**Saccharomyces cerevisiae MSN5 (Protein MSN5) [P52918]**

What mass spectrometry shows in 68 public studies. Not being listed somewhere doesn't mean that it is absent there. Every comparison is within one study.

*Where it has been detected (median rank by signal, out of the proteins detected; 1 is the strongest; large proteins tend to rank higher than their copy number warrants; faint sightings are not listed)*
  meiotic cells; rank 1100 of 2600 (1 study)
  cultured cells; rank 1500 of 3500 (59 studies, middle half 1100 to 2000)

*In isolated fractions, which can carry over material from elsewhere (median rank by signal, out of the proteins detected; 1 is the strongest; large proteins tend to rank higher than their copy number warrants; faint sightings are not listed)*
  cultured cells, ribosomes; rank 310 of 1900 (1 study)
  cultured cells, chromatin; rank 1200 of 4600 (1 study)

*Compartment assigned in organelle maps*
  cytosol; yeast cells

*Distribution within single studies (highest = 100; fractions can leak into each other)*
  fractions of cultured cells: whole 100, carbonate-washed membranes 49, crude membranes 41, ER membranes, Rtn1 immunoisolation 34
  fractions of cultured cells: cytosol 100, 6,000 g pellet 25, 3,000 g pellet 19, 12,000 g pellet 15, down to 78,000 g pellet 1

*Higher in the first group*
  tunicamycin (4 h) vs untreated — wild-type Saccharomyces cerevisiae cells grown in SCD medium — 1.5x (n=4)
  37 °C for 60 min vs 25 °C, Hsf1-depleted Msn2/4-deleted cells — Saccharomyces cerevisiae cells — 1.9x (n=3)
  Hsf1 depletion with Msn2/Msn4 deletion vs wild type, at 37 °C for 60 min — Saccharomyces cerevisiae cells — 2.6x (n=3)
  Hsf1 depletion with Msn2/Msn4 deletion vs control strain, at 37 °C for 30 min — Saccharomyces cerevisiae anchor-away strain cells — 1.6x (n=3)

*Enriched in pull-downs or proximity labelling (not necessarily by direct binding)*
  Hsp78-GFP pull-down vs control pull-down — anti-GFP pull-downs from Saccharomyces cerevisiae cells grown in galactose medium — quantified only in WT Hsp78-GFP (n=4)
  microcystin-LR beads (exponentially growing cells) vs empty beads — pull-downs from Saccharomyces cerevisiae cell lysates — 2.2x (n=3)
  Tom6 wild-type trap-peptide pull-down vs cysteine-blocked control beads — pull-downs with peptide-coupled SulfoLink beads from cytosolic fractions of Saccharomyces cerevisiae grown on glycerol medium — 29x (n=3)
  Tom6 Pfa trap-peptide pull-down vs cysteine-blocked control beads — pull-downs with peptide-coupled SulfoLink beads from cytosolic fractions of Saccharomyces cerevisiae grown on glycerol medium — 32x (n=3)